**TG 22:4_40:8**

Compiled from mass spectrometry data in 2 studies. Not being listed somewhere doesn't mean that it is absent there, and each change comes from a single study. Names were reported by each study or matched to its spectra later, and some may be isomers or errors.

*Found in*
  liver (Mus musculus)  1 study
  liver tumor (Mus musculus)  1 study

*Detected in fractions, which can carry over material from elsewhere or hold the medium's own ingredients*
  SH-SY5Y cells, endolysosomes (Homo sapiens)  1 study

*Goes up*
  high fat diet vs control diet, both PBS injected [liver of adult male C57BL/6N mice]: 6.4-fold (n=4)
  tumor vs adjacent liver, high fat diet with diethylnitrosamine [hepatocellular carcinoma tumor tissue of adult male C57BL/6N mice vs liver of adult male C57BL/6N mice]: 3.3-fold (n=4)